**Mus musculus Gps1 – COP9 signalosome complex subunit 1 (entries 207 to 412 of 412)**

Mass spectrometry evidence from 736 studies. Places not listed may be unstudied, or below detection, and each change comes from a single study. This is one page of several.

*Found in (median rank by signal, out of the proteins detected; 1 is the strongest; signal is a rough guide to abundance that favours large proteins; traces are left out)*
  reticulocytes; no. 1000 of 2000 (1 study)
  hepatoma cells; no. 2100 of 8600 (1 study)
  nucleus accumbens; no. 970 of 1900 (3 studies, 700 to 1000)
  muscle-tendon junction; no. 1300 of 3400 (1 study)
  Hoxb8-derived macrophages; no. 1600 of 5100 (2 studies, 1200 to 2100)
  AML cells; no. 1700 of 5600 (1 study)
  epididymal white adipose tissue; no. 1700 of 5500 (4 studies, 1400 to 1900)
  pancreatic cancer cells; no. 1900 of 7100 (1 study)
  large intestine; no. 1900 of 7300 (1 study)
  reprogrammed hepatocytes; no. 1400 of 3800 (1 study)
  T cells; no. 1800 of 6100 (3 studies, 1200 to 2100)
  aorta; no. 1500 of 4000 (4 studies, 1200 to 1600)
  blood plasma; no. 1100 of 2400 (1 study)
  B cells; no. 1800 of 6000 (3 studies, 1600 to 2200)
  subcutaneous white adipose tissue; no. 1800 of 6100 (3 studies, 1600 to 1900)
  hippocampal CA pyramidal cell layer; no. 1400 of 3800 (1 study)
  astrocytes; no. 1900 of 6800 (2 studies, 1400 to 2500)
  peritoneal exudate cells; no. 1600 of 4700 (1 study)
  heart infarct border zone; no. 1300 of 2900 (1 study)
  mixed forebrain culture; no. 1300 of 3300 (1 study)
  dentate gyrus granule cell layer; no. 1400 of 3700 (1 study)
  glomerular endothelial cells; no. 1500 of 4000 (1 study)
  RAW264.7 cells (Mus musculus with Streptococcus suis); no. 1300 of 2800 (1 study)
  natural killer cells; no. 1600 of 4600 (2 studies, 880 to 2400)
  medial prefrontal cortex; no. 1200 of 2400 (1 study)
  RIL-175 cells; no. 1100 of 1900 (1 study)
  liver; no. 1800 of 5200 (73 studies, middle half 1500 to 2000)
  blood basophils; no. 1500 of 3700 (1 study)
  quadriceps muscle; no. 1400 of 3100 (3 studies, 880 to 2000)
  granulosa cells; no. 1400 of 3200 (1 study)
  medial forebrain bundle; no. 950 of 1500 (1 study)
  C2C12 myoblasts; no. 1000 of 1700 (1 study)
  visceral adipose tissue; no. 2000 of 6300 (2 studies, 1300 to 2600)
  marginal zone B cells; no. 1700 of 4900 (1 study)
  splenic marginal zone B cells; no. 1700 of 4900 (1 study)
  naive CD8+ T cells; no. 1700 of 4700 (2 studies, 1100 to 2400)
  Th17 cells; no. 1700 of 4600 (2 studies, 1400 to 2000)
  skin; no. 1300 of 2600 (4 studies, 1100 to 1700)
  tibialis anterior muscle; no. 1100 of 2000 (3 studies, 770 to 1100)
  liver endothelial cells; no. 1600 of 4100 (1 study)
  ventral mesencephalon; no. 980 of 1500 (1 study)
  type II pneumocytes; no. 1000 of 1600 (1 study)
  spinal cord stem cell cultures; no. 1800 of 4900 (1 study)
  pre-B cells; no. 1400 of 3000 (2 studies, 1300 to 1500)
  motor cortex; no. 1200 of 2100 (1 study)
  caudate putamen; no. 990 of 1500 (1 study)
  saliva; no. 1400 of 2700 (1 study)
  lung neutrophils; no. 1700 of 4000 (2 studies, 1400 to 1900)
  mesangial cells; no. 1500 of 3500 (1 study)
  colon; no. 1600 of 3900 (9 studies, middle half 1500 to 1900)
  immortalized bone marrow-derived macrophages; no. 1700 of 4400 (5 studies, 440 to 2200)
  forearm bone; no. 2100 of 6400 (1 study)
  calvaria; no. 1800 of 4600 (1 study)
  hepatocytes; no. 1900 of 4900 (4 studies, 990 to 4500)
  lung tumor-derived cells; no. 1100 of 1800 (1 study)
  J774A.1 cells; no. 2100 of 5900 (1 study)
  brain endothelial cells; no. 1800 of 4300 (5 studies, 1400 to 2300)
  sperm; no. 1800 of 4200 (3 studies, 1100 to 2300)
  cecum; no. 1800 of 4200 (1 study)
  osteoclasts; no. 1600 of 3400 (1 study)
  jejunum; no. 2100 of 5400 (3 studies, 900 to 2400)
  splenic red pulp macrophages; no. 2300 of 6400 (1 study)
  Pfa1 embryonic fibroblasts; no. 1200 of 1900 (1 study)
  bone marrow-derived macrophages (Mus musculus with Mycobacterium avium); no. 1300 of 2100 (1 study)
  synovial fluid; no. 1300 of 2000 (1 study)
  back skin; no. 1700 of 3600 (1 study)
  lymph node fibroblastic reticular cells; no. 1500 of 2800 (1 study)
  pelvis; no. 2300 of 6100 (1 study)
  forepaw; no. 1700 of 3500 (1 study)
  3T3-L1 adipocytes; no. 1600 of 3000 (1 study)
  gonadal white adipocytes; no. 2600 of 7600 (1 study)
  KPK cells; no. 1800 of 3700 (1 study)
  bone marrow monocytes; no. 1900 of 4100 (1 study)
  superior mesenteric artery; no. 1500 of 2400 (1 study)
  femur; no. 2400 of 6200 (1 study)
  mammary tumor cells; no. 1600 of 2800 (2 studies, 1300 to 2000)
  γδT17 cells; no. 2400 of 6100 (1 study)
  macrophages; no. 2300 of 5500 (2 studies, 2200 to 2400)
  primary hepatocytes; no. 2200 of 4900 (2 studies, 1800 to 2600)
  cortical thymic epithelial cells; no. 1700 of 2900 (1 study)
  alveolar macrophages; no. 2000 of 4000 (1 study)
  cortical GFP-negative cells; no. 2000 of 3900 (2 studies, 1700 to 2300)
  Y1 cells; no. 1900 of 3400 (1 study)
  Paneth cells; no. 2200 of 4600 (1 study)
  colon epithelial cells; no. 2400 of 5800 (4 studies, 1100 to 3100)
  liver sinusoidal endothelial cells; no. 2600 of 6500 (1 study)
  Hoxb8-derived neutrophils; no. 2000 of 3900 (1 study)
  small intestine; no. 2500 of 6000 (2 studies, 2200 to 2800)
  E0771 cells; no. 2600 of 6000 (1 study)
  Paneth cells (Mus musculus with Salmonella enterica); no. 2300 of 4600 (1 study)
  mast cells; no. 2800 of 6600 (1 study)
  bone marrow neutrophils; no. 2300 of 4000 (3 studies, 1700 to 2300)
  small intestine epithelium; no. 2400 of 4200 (2 studies, 2200 to 2500)
  colon epithelium (Mus musculus with Citrobacter rodentium); no. 3000 of 6300 (1 study)
  KP-1 cells; no. 2300 of 3600 (1 study)
  bone marrow-derived dendritic cells; no. 2200 of 3200 (1 study)
  fetal liver HSPCs; no. 2500 of 3800 (1 study)
  bone marrow inflammatory monocytes; no. 3900 of 6700 (1 study)

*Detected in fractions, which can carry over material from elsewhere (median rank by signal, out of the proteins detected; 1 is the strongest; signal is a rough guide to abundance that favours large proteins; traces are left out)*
  retina, membranes; no. 310 of 4200 (1 study)
  brain and spinal cord, myelin; no. 330 of 4400 (1 study)
  small intestinal epithelial cells, cytosol; no. 470 of 4900 (1 study)
  skeletal muscle, cytosol; no. 260 of 1500 (1 study)
  hippocampus, cytosol; no. 680 of 7800 (1 study)
  hepatic stellate cells, cytosol; no. 450 of 3100 (1 study)
  cortical neuron neurites, neurites; no. 590 of 4500 (1 study)
  cerebral cortex, cytosol; no. 800 of 8200 (1 study)
  C2C12 cells, cytoplasm; no. 750 of 6900 (1 study)
  MC3T3-E1 cells, matrix vesicles; no. 420 of 1600 (1 study)
  cortical neuron soma, soma; no. 830 of 5800 (1 study)
  stem cells, chromatin; no. 710 of 4300 (1 study)
  MH-S cells, extracellular vesicles; no. 810 of 4300 (1 study)
  mesothelial cells, cytosol; no. 810 of 4200 (1 study)
  E0771 LM2 cells, plasma membrane; no. 720 of 3300 (1 study)
  bone marrow, cytoplasm; no. 1100 of 7300 (1 study)
  brain endothelial cells, extracellular vesicles; no. 890 of 4900 (1 study)
  cancer-associated fibroblasts, culture medium; no. 760 of 3400 (1 study)
  liver, post-nuclear supernatant; no. 800 of 3800 (1 study)
  SCLC cells, extracellular vesicles; no. 620 of 2300 (1 study)
  gastrocnemius muscle, soluble fraction; no. 870 of 4300 (1 study)
  astrocytes, culture medium; no. 860 of 3400 (1 study)
  gonadal white adipocytes, culture medium; no. 1200 of 6900 (1 study)
  skeletal muscle, soluble fraction; no. 820 of 3100 (1 study)
  heart left ventricle, soluble fraction; no. 940 of 3800 (1 study)
  cerebral cortex, synaptosomes; no. 1400 of 8100 (1 study)
  primary myoblasts, cytoplasm; no. 970 of 3800 (1 study)
  embryonic stem cells, cytosol; no. 910 of 3300 (1 study)
  inferior colliculus, synaptosome-enriched P2 fraction; no. 1100 of 4700 (1 study)
  cerebral cortex, synaptoneurosomes; no. 1500 of 8600 (1 study)
  hippocampus, synaptosomes; no. 1500 of 8100 (1 study)
  bone marrow neutrophils, neutrophil extracellular traps (Mus musculus with SFTS virus); no. 1100 of 4200 (1 study)
  liver, cytoplasm; no. 1400 of 6600 (1 study)
  GT1-7 cells, light organelle pellet; no. 1000 of 3500 (1 study)
  bone marrow neutrophils, neutrophil extracellular traps; no. 1200 of 4600 (1 study)
  embryonic stem cells, nucleus; no. 1200 of 4200 (1 study)
  striatum, synaptosomes; no. 1700 of 7800 (1 study)
  C2C12 cells, nucleus; no. 1500 of 5800 (1 study)
  embryonic stem cells, chromatin; no. 2100 of 7900 (1 study)
  bone marrow, membranes; no. 2400 of 8900 (1 study)
  brain microvessels, microvascular fragments; no. 2600 of 9100 (1 study)

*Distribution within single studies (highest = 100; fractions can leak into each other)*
  metaphase II oocytes 100, 8-cell embryo 92, 1-cell embryo 91, germinal vesicle oocytes 90, down to blastocyst 49
  brain 100, liver 58, kidney 42
  thymus 100, spleen 81, lung 18, kidney 12
  4-cell embryo 100, late 2-cell embryo 94, 8-cell embryo 93, late 1-cell embryo 89, down to blastocyst 36
  tendon 100, muscle-tendon junction 46, skeletal muscle 44
  brain 100, lung 59, skeletal muscle 54, heart 53, down to small intestine 32
  dorsal spinal cord 100, sciatic nerve 72, dorsal root ganglion 70, paw skin 38
  fractions of neural stem cells: cytosol 100, whole 60, nucleus 28
  fractions of 4T1 cells: large extracellular vesicles 100, 2800 g pellet 94, blebbisomes 68, small extracellular vesicles 68, down to motile vesicles 24

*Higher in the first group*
  cytoplasmic fraction of livers from 3-month-old C57BL/6 mice | hepatocyte-specific Atg7 knockout vs control | 1.5x
  oocytes isolated from mouse ovaries | postnatal day 15 vs day 10 | 1.6x (n=6)

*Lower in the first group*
  conditioned medium of lethally irradiated mouse 3T3-J2 fibroblast feeder cells | low-quality vs standard-quality feeder layer, medium at 16 h | 4.9x (n=3)
  blastocysts from C57BL/6J female x PWK/PhJ male mice, cultured in vitro from 8-cell embryos vs full-grown oocytes of C57BL/6J female mice | blastocyst vs full-grown oocyte | 4.3x (n=2)
  EpCAM+ colonic epithelial cells sorted from distal colon of C57BL/6 mice | CRM12 C. rodentium-attached cells (6 dpi) vs uninfected | 1.4x (n=3)
  mouse embryonic fibroblasts and early iPSC colonies during reprogramming with Yamanaka factors | CYLD-deficient vs wild-type, day 3 of reprogramming | 1.5x (n=3)
  mouse embryonic fibroblasts and early iPSC colonies during reprogramming with Yamanaka factors | CYLD-deficient vs wild-type, day 4 of reprogramming | 1.9x (n=3)
  conditioned Opti-MEM medium (secretome) of doxycycline-induced Cas9 mouse embryonic fibroblasts | Dmxl1 and Dmxl2 double knockout vs control sgRNA | 1.6x (n=5)
  sorted Lin-Sca1+c-Kit+ hematopoietic stem and progenitor cells from E14.5 fetal liver of mice | Becn1 knockout vs wild type, E14.5 | 4.6x (n=4)
  immortalized bone-marrow-derived macrophages from mice | Pam3CSK4 priming then transfected Kdo2-lipid A vs untreated | 1.6x (n=3)
  immortalized bone-marrow-derived macrophages from mice | Pam3CSK4 priming then transfected lipid IVa vs untreated | 2.2x (n=3)
  cultured primary mouse mast cells | IgE and IL-4 vs untreated | 1.5x (n=4)
  matrix vesicles isolated from extracellular matrix of MC3T3-E1 mouse osteoblast cultures | day 21 vs day 7 of osteogenic differentiation | 1.3x (n=3)
  oocyte-like cells (mini-oocytes) induced in culture from mouse embryonic stem cells vs fully grown oocytes collected from ovaries of mice | 4F mini-oocytes (day 21) vs in vivo fully grown oocytes | 2x (n=3)
  oocyte-like cells (mini-oocytes) induced in culture from mouse embryonic stem cells vs fully grown oocytes collected from ovaries of mice | 8F mini-oocytes (day 21) vs in vivo fully grown oocytes | 2.3x (n=3)
  synaptic membrane fraction from striatum of mice | glutamatergic neuron-specific Fbxo7 knockout vs wild type | 1.5x (n=3)

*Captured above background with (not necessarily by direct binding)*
  streptavidin pull-downs of biotin-tetrazine clicked proteins from mouse DC2.4 dendritic cells | 10 µM sterculic acid vs vehicle, no LPS | 2.1x (n=3)
  streptavidin pull-downs of biotin-tetrazine clicked proteins from mouse DC2.4 dendritic cells | 10 µM sterculic acid vs vehicle, both after 100 ng/mL LPS for 24 h | 2.2x (n=3)
  anti-FLAG pull-downs from Atg7 knockout mouse embryonic fibroblasts | ATG7(1) pull-down vs empty vector pull-down | 2.5x (n=3)
  pull-downs with biotinylated peptides from sciatic nerve axoplasm of mice | R4 peptide pull-down vs N4 control peptide pull-down | quantified only in R4 peptide (n=3)

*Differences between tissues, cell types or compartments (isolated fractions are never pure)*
  extracellular vesicles from mouse 4T1 breast cancer cells | MoVes vs small EVs | 2.6x lower (n=3)
  extracellular vesicles from mouse 4T1 breast cancer cells | MoVes vs large EVs | 4.9x lower (n=3)
  Mus musculus | brain capillary fraction vs whole brain lysate | 3.4x lower (n=4)
  Mus musculus | isolated brain endothelial cells vs full brain tissue | 1.9x lower (n=4)
  Mus musculus | kidney vs brain | 2.4x lower (n=2)
  Mus musculus | kidney vs brain | 1.6x lower (n=2)
  heart tissue of mice | left atrium vs left ventricle | 1.6x higher (n=3)
  Mus musculus | liver vs brain | 1.7x lower (n=2)
  Mus musculus | liver vs brain | 1.5x lower (n=2)
  mouse neural stem cells | nucleus vs whole cell input | 2x lower (n=4)
  mouse neural stem cells | nucleus vs cytosol | 3.5x lower (n=4)
  Mus musculus | sorted mast cells vs total peritoneal exudate cells | 1.8x higher (n=6)
  Mus musculus | epithelial cell-enriched fraction vs whole jejunum tissue | 3.3x lower (n=9)
  Mus musculus T-cell blasts | TIS vs parental cell lysate | 1.6x lower (n=3)
  soleus muscle of mice, dissected into parts | tendon vs central muscle | 2.3x higher (n=4)
  soleus muscle of mice, dissected into parts | tendon vs muscle-tendon junction | 2x higher (n=4)

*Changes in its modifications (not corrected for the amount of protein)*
  S220 phosphorylation (Q99LD4): quiescent primary lung fibroblasts from mice, grown to confluence in culture | 32 °C vs 37 °C, both in 350 mOsm/l medium | 1.6x lower (n=2)
  S448 phosphorylation (Q99LD4): mouse Ba/F3 pro-B cells expressing JAK2 | JAK2 V617F vs wild-type JAK2, both untreated | 1.6x lower (n=4)
  S454 phosphorylation (Q99LD4): mouse Ba/F3 pro-B cells expressing JAK2 | JAK2 V617F vs wild-type JAK2, both untreated | 1.6x higher (n=4)
  S454 phosphorylation (Q99LD4): mouse embryonic stem cells (E14TG2a) differentiated towards epiblast-like cells | 72 h of epiblast-like cell induction vs untreated | 3x higher (n=4)
  S454 phosphorylation (Q99LD4): liver of mice | long-acting glucagon analogue vs vehicle, chow diet | 2.7x higher (n=4)
  S454 phosphorylation (Q99LD4): BRCA1-deficient KB1P mammary tumours of mice | 15 Gy irradiation vs no irradiation, PARPi-naive tumours | 4.7x higher (n=12)
  S454 phosphorylation (Q99LD4): mouse NMuMG mammary epithelial cells stably expressing the indicated construct | Fgfr2 lacking exon 18 overexpression vs GFP | 1.6x higher (n=4)
  S454 phosphorylation (Q99LD4): mouse NMuMG mammary epithelial cells stably expressing the indicated construct | Fgfr2 lacking exon 18 fused to Bicc1 vs full-length Fgfr2 fused to Bicc1 | 1.6x higher (n=3)
  S463 phosphorylation (Q99LD4): mouse 3T3-L1 adipocytes differentiated in culture | antimycin A vs untreated, both insulin-stimulated | 9.4x higher (n=4)
  S463 phosphorylation (Q99LD4): mouse 3T3-L1 adipocytes differentiated in culture | antimycin A vs untreated, both unstimulated | 7.6x higher (n=4)
  S463 phosphorylation (Q99LD4): cultured hippocampal neurons from mouse embryos (DIV21) | high KCl (56 mM, 5 min) vs low KCl (5.6 mM, 5 min) | 1.5x higher (n=4)
  S463 phosphorylation (Q99LD4): quiescent primary lung fibroblasts from mice, grown to confluence in culture | 32 °C vs 37 °C, both in 350 mOsm/l medium | 1.4x lower (n=2)
  S465 phosphorylation (Q99LD4): mouse 3T3-L1 adipocytes differentiated in culture | antimycin A vs untreated, both insulin-stimulated | 6.7x higher (n=4)
  S474 phosphorylation (Q13098): Erk1-knockout, Erk2-null mouse embryonic stem cells expressing analogue-sensitive Erk2 Q103A and inducible cRAF-ErT2 | 4OHT induction of cRAF-ErT2 (2 h) vs non-induced, both with DMSO | 3.3x higher (n=3)
  S474 phosphorylation (Q13098): Erk1-knockout, Erk2-null mouse embryonic stem cells expressing analogue-sensitive Erk2 Q103A and inducible cRAF-ErT2 | 1-NM-PP1 vs DMSO pretreatment, both with 4OHT induction | 3.1x lower (n=3)
  T459 phosphorylation (Q99LD4): 3T3-L1 adipocytes differentiated in culture from fibroblasts | BCNU and auranofin (2 h) vs untreated, both stimulated with insulin | 1.8x higher (n=4)
  T459 phosphorylation (Q99LD4): mouse 3T3-L1 adipocytes differentiated in culture | antimycin A vs untreated, both insulin-stimulated | 3.8x higher (n=4)
  T459 phosphorylation (Q99LD4): mouse 3T3-L1 adipocytes differentiated in culture | antimycin A vs untreated, both unstimulated | 3x higher (n=4)
  T459 phosphorylation (Q99LD4): mouse Ba/F3 cells expressing FLT3-ITD with the insertion in the juxtamembrane domain | quizartinib (24 h) vs untreated | 2.4x lower (n=4)
  T459 phosphorylation (Q99LD4): left ventricle tissue of adult mice | enalapril and metoprolol vs saline, in sham-operated mice | 2.3x lower (n=6)
  T459 phosphorylation (Q99LD4): BRCA1-deficient KB1P mammary tumours of mice | 15 Gy irradiation vs no irradiation, PARPi-naive tumours | quantified only in naive, IR (n=12)
  T459 phosphorylation (Q99LD4): mouse NIH3T3 cell clones stably expressing human Erk1 | day 3 vs day 1 after plating, Erk1 R84H | 2.9x lower (n=3)